Title: Proteins of interscapular brown adipose tissue from wild-type mice fed a high-fat diet (rows 1–482 of 5308)

Interscapular brown fat was collected from wild-type mice kept on a high-fat diet and analysed whole by isobaric-tag mass spectrometry. These animals served as controls for mice lacking PERK, an endoplasmic reticulum stress kinase that in brown fat also supports mitochondrial protein import. Brown fat is rich in mitochondria and is heavily vascularised.

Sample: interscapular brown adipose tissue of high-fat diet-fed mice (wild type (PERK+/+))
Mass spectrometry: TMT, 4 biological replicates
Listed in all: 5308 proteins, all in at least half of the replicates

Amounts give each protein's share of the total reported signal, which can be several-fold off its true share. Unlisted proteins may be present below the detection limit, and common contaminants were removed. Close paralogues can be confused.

Col6a3: 0.17%; Ahnak: 0.14%; Hbbt1: 0.12%; Hba-a1: 0.12%; Lrpprc: 0.12%; Mug1: 0.12%; Pgk1: 0.12%; Pzp: 0.12%; Suclg1: 0.11%; Eci1: 0.11%; Hspe1: 0.11%; Prelp: 0.11%; Hbb-b1: 0.11%; Eno1: 0.11%; Serpinh1: 0.11%; Parp1: 0.1%; Aco1: 0.1%; Cav1: 0.1%; Fh: 0.1%; Eef1a1: 0.1%; Eif3a: 0.1%; Idh1: 0.1%; Crat: 0.1%; Ywhae: 0.098%; Pygb: 0.097%; Dctn2: 0.096%.
Cpt2: 0.096%; Rpn1: 0.095%; Sptbn1: 0.095%; Aldh2: 0.095%; Pgd: 0.095%; Acad10: 0.094%; Idh3a: 0.094%; Arf4: 0.093%; Plin1: 0.093%; Pcx: 0.093%; Trap1: 0.092%; Sucla2: 0.092%; Rpl4: 0.092%; Lama2: 0.092%; Cycs: 0.091%; Capn2: 0.091%; Ech1: 0.091%; Tubb4b: 0.091%; Acat1: 0.09%; Aldh1a7: 0.09%; Cd36: 0.09%; Serpina1a: 0.09%; Ndufs1: 0.09%; Glud1: 0.088%; Bphl: 0.088%; Aldh1l1: 0.088%.
Nid1: 0.087%; H4c1: 0.087%; Tln1: 0.087%; Calr: 0.086%; Eprs1: 0.085%; Pnpt1: 0.085%; Hspa8: 0.085%; Opa1: 0.084%; Esyt1: 0.084%; Cct2: 0.084%; Uba1: 0.084%; Immt: 0.083%; Cltc: 0.083%; Tpi1: 0.083%; Letm1: 0.082%; Ncl: 0.082%; Pak2: 0.082%; Hspa2: 0.082%; Lamc1: 0.082%; Coq9: 0.081%; Ehd2: 0.081%; Tuba1b: 0.081%; Lama4: 0.081%; Mthfd1: 0.081%; Dld: 0.08%; Glod4: 0.08%.
Fbn1: 0.08%; Fn1: 0.08%; Pdia4: 0.08%; Hspg2: 0.08%; Gpd1: 0.08%; Fabp4: 0.079%; Pygl: 0.079%; Ehd1: 0.079%; Pdcd6ip: 0.079%; Gpi: 0.079%; Oxct1: 0.079%; Decr1: 0.079%; Mdh2: 0.079%; Ide: 0.079%; Postn: 0.079%; Myh9: 0.078%; Ap3d1: 0.078%; Por: 0.078%; C3: 0.078%; Nckap1: 0.078%; Actn4: 0.078%; Acly: 0.078%; Eef1g: 0.078%; Copa: 0.078%; Sacm1l: 0.078%; Aco2: 0.078%.
Apoa4: 0.078%; Tln2: 0.078%; Gatd3: 0.078%; Dync1h1: 0.077%; Ca3: 0.077%; Psmd3: 0.077%; Vcl: 0.077%; Hspa5: 0.077%; Psme1: 0.077%; Anxa6: 0.076%; Bgn: 0.076%; Dysf: 0.076%; Acot9: 0.076%; Ranbp2: 0.076%; Atp6v1a: 0.076%; Acot1: 0.076%; Hspa4: 0.075%; Blmh: 0.075%; Yars1: 0.075%; Tgfbi: 0.075%; Acaa2: 0.075%; Hadhb: 0.075%; Lta4h: 0.074%; Lamb2: 0.074%; Hk2: 0.074%; Epb41l2: 0.074%.
Mccc2: 0.074%; Taldo1: 0.074%; Iqgap1: 0.074%; Gpx4: 0.074%; Rab3gap2: 0.074%; Ogdh: 0.073%; Mtif2: 0.073%; Ak3: 0.073%; Ndufa10: 0.073%; Pck1: 0.073%; Scp2: 0.073%; Acox1: 0.072%; Rpn2: 0.072%; Ces1d: 0.072%; FAM120A: 0.072%; Mgll: 0.072%; Pi4ka: 0.072%; Vwa8: 0.071%; Ndufa7: 0.071%; Pfkl: 0.071%; Iars2: 0.071%; Plin4: 0.071%; Svs1: 0.07%; Cavin1: 0.07%; Hp: 0.07%; Tufm: 0.07%.
Utrn: 0.07%; Flna: 0.07%; Gc: 0.069%; Cct3: 0.069%; Xdh: 0.069%; Lgals1: 0.069%; Fgb: 0.069%; Dhrs4: 0.069%; Selenbp1: 0.069%; Hsp90ab1: 0.069%; Psmd11: 0.069%; Lcp1: 0.068%; Mme: 0.068%; Hdlbp: 0.068%; Ablim1: 0.068%; Dhx15: 0.068%; Sf3b2: 0.068%; Mrps27: 0.068%; Ppp2r1a: 0.068%; Flnb: 0.068%; Lap3: 0.068%; Cox4i1: 0.068%; Acadvl: 0.068%; Afdn: 0.068%; Acadl: 0.067%; Tnxb: 0.067%.
Stip1: 0.067%; Myo1c: 0.067%; Gars1: 0.067%; Serpina1b: 0.067%; Ap1b1: 0.067%; Prxl2a: 0.067%; Ap2b1: 0.067%; Prdx5: 0.067%; Myh11: 0.067%; Nsf: 0.066%; Vcp: 0.066%; Hsp90b1: 0.066%; Atic: 0.066%; Cavin2: 0.066%; Map4: 0.066%; Wdr1: 0.066%; Gsn: 0.066%; Gbe1: 0.066%; Copb1: 0.066%; Fasn: 0.066%; Dbt: 0.066%; Cat: 0.066%; Ola1: 0.066%; Cndp2: 0.066%; Echs1: 0.065%; Rplp0: 0.065%.
Ganab: 0.065%; Mrc1: 0.065%; Anxa2: 0.065%; Slc25a4: 0.065%; Cp: 0.065%; Dctn1: 0.065%; Eif5: 0.065%; Nampt: 0.065%; Col6a1: 0.064%; Ivd: 0.064%; Tjp2: 0.064%; Mpp1: 0.064%; Ubr4: 0.064%; Prkar2b: 0.064%; Eef2: 0.064%; Lipe: 0.064%; Prdx1: 0.064%; Cs: 0.064%; Aars1: 0.064%; Eif5b: 0.064%; Afg3l2: 0.063%; Fabp3: 0.063%; Cisd1: 0.063%; Idh3b: 0.063%; Hadha: 0.063%; Usp9x: 0.063%.
Timm10: 0.063%; Hsp90aa1: 0.063%; Pls3: 0.063%; Ehhadh: 0.062%; Hpx: 0.062%; Atp6v1h: 0.062%; Slc25a42: 0.062%; Slc25a20: 0.062%; Pcca: 0.062%; Apool: 0.062%; Nedd4: 0.062%; Hnrnpul2: 0.062%; Ndufc2: 0.061%; Acad9: 0.061%; Psmc4: 0.061%; Nmt1: 0.061%; Dst: 0.061%; Suclg2: 0.061%; Myh10: 0.061%; Cct5: 0.061%; Ezr: 0.061%; Serpina3n: 0.061%; Mia3: 0.061%; Col3a1: 0.061%; Uqcrc1: 0.061%; Gstz1: 0.061%.
Ptcd3: 0.061%; Q91V76 (Ester hydrolase C11orf54 homolog): 0.061%; Ddx5: 0.061%; Gm20547: 0.06%; Rrbp1: 0.06%; Apob: 0.06%; Vps35: 0.06%; Hnrnpa2b1: 0.06%; Gdi2: 0.06%; Hspa12a: 0.06%; Dlat: 0.06%; Eea1: 0.06%; Tf: 0.06%; Erlin2: 0.06%; Exoc4: 0.06%; Sptb: 0.06%; Gpd2: 0.06%; H1-4: 0.06%; Tjp1: 0.06%; Bckdha: 0.06%; Hspa9: 0.06%; Snrnp200: 0.059%; Apmap: 0.059%; Usp5: 0.059%; Msn: 0.059%; Tns1: 0.059%.
Phb2: 0.059%; Ywhaz: 0.059%; Sh3glb2: 0.059%; Etfb: 0.059%; Etfa: 0.059%; Syncrip: 0.059%; Sar1b: 0.059%; Aldh9a1: 0.059%; Add1: 0.059%; Rpl7a: 0.059%; Atp5f1a: 0.058%; Rpl3: 0.058%; Clptm1: 0.058%; H2bc7: 0.058%; Etfdh: 0.058%; Fermt2: 0.058%; Usp7: 0.058%; Gstm1: 0.058%; Atl3: 0.058%; Akr1b1: 0.058%; Ftl1: 0.058%; Plcb4: 0.058%; Arcn1: 0.058%; Vps13c: 0.058%; Pdia3: 0.057%; Aoc3: 0.057%.
Ube2n: 0.057%; Acacb: 0.057%; Mecr: 0.057%; Palm2Akap2: 0.057%; Tgm2: 0.057%; Hsd17b4: 0.057%; Ndufs2: 0.057%; Mtarc2: 0.057%; G6pdx: 0.057%; Kif5b: 0.056%; Serbp1: 0.056%; Oplah: 0.056%; Acsl1: 0.056%; Ppp2r2a: 0.056%; Top2b: 0.056%; Atp5me: 0.056%; Tkt: 0.056%; Prrc2c: 0.056%; Ctnnb1: 0.056%; Xpnpep1: 0.056%; Mlec: 0.056%; Plpbp: 0.055%; Pgm1: 0.055%; Vdac3: 0.055%; Rpl23a: 0.055%; Lmnb1: 0.055%.
Atp5po: 0.055%; Wars1: 0.055%; Eif3b: 0.055%; Ndufa9: 0.055%; Elavl1: 0.055%; Xpo1: 0.055%; Nomo1: 0.055%; Atad3a: 0.055%; Apoa1: 0.055%; Atp2a2: 0.055%; Lum: 0.055%; Itpr2: 0.055%; Ap2a2: 0.055%; Pdha1: 0.054%; Prep: 0.054%; Rtcb: 0.054%; Gcn1: 0.054%; Ipo5: 0.054%; Gspt1: 0.054%; Hsph1: 0.054%; Ces1f: 0.054%; Atp2b4: 0.054%; Ywhaq: 0.054%; Hspd1: 0.054%; Itsn1: 0.054%; Tubb5: 0.054%.
Trappc12: 0.054%; Myo1b: 0.054%; Prdx6: 0.054%; Upf1: 0.054%; Anxa5: 0.054%; St13: 0.054%; Atp1a2: 0.054%; Lrp1: 0.054%; Cnot1: 0.054%; Samhd1: 0.054%; Nme1: 0.054%; Ppp2r5a: 0.054%; Smc3: 0.054%; Tubb2a: 0.054%; Septin2: 0.054%; Anxa3: 0.054%; Cct6a: 0.054%; Mrpl46: 0.054%; Col6a2: 0.054%; Cox5b: 0.053%; Cct7: 0.053%; Idh2: 0.053%; Enpep: 0.053%; Mccc1: 0.053%; Mcur1: 0.053%; Serpinc1: 0.053%.
Slc16a1: 0.053%; Gapdh: 0.053%; Bckdhb: 0.053%; Gnao1: 0.053%; Adhfe1: 0.053%; Mvp: 0.053%; Ppa2: 0.053%; Dcn: 0.053%; Acads: 0.053%; Ndufv3: 0.053%; Prpf8: 0.052%; Prdx3: 0.052%; Mmaa: 0.052%; Cfh: 0.052%; Eif2s3x: 0.052%; Serpina3m: 0.052%; Pfkp: 0.052%; Mdh1: 0.052%; Dnm1l: 0.052%; Ckap5: 0.052%; Ktn1: 0.052%; Tpp2: 0.052%; Cyfip1: 0.052%; Scfd1: 0.052%; Asph: 0.052%; Ap2a1: 0.052%.
Atp5f1b: 0.052%; Azgp1: 0.052%; Adh1: 0.052%; Pabpc1: 0.052%; Macf1: 0.051%; Gfm1: 0.051%; Rap1gds1: 0.051%; Eif4g1: 0.051%; Myof: 0.051%; Arfgef2: 0.051%; Apip: 0.051%; Dpysl2: 0.051%; Swap70: 0.051%; Ctnna1: 0.051%; Sfxn5: 0.051%; Dock1: 0.051%; Apeh: 0.051%; Fgg: 0.051%; Lonp1: 0.051%; Rps2: 0.051%; Mrpl19: 0.051%; Ap2m1: 0.051%; Mybbp1a: 0.051%; Actr1a: 0.051%; Anxa1: 0.051%; Naa15: 0.05%.
Pebp1: 0.05%; Pccb: 0.05%; Nfs1: 0.05%; Mrps31: 0.05%; Atp5pd: 0.05%; Aldh5a1: 0.05%; Fahd2a: 0.05%; Cpa3: 0.05%; Clip1: 0.05%; Coq8a: 0.05%; Dpyd: 0.05%; Ppa1: 0.05%; Plec: 0.05%; Gna13: 0.05%; Naxd: 0.05%; Nid2: 0.05%; Vdac1: 0.05%; Hsd17b10: 0.05%; C5: 0.05%; Ak2: 0.05%; Pdk2: 0.05%; Smc1a: 0.05%; Bcat2: 0.05%; Bcap31: 0.049%; Ephx2: 0.049%; Rps16: 0.049%.
Ldha: 0.049%; Ca2: 0.049%; Kars1: 0.049%; Acsf2: 0.049%; Psmc6: 0.049%; Eif3c: 0.049%; Ephx1: 0.049%; Gphn: 0.049%; Vapa: 0.049%; Bag3: 0.049%; Cpt1b: 0.049%; Abcd3: 0.049%; Syne2: 0.049%; Sdha: 0.049%.

Mitochondrial enzymes of the TCA cycle and fatty acid handling (succinate-CoA ligase, fumarate hydratase, carnitine palmitoyltransferase 2, Eci1) rank high together with the lipid droplet protein perilipin-1 and the fatty acid transporter Cd36. Globin chains, murinoglobulin-1, pregnancy zone protein and alpha-1-antitrypsin are blood plasma proteins carried in the tissue's vasculature, while collagen VI, prolargin and laminin alpha-2 reflect extracellular matrix around the adipocytes.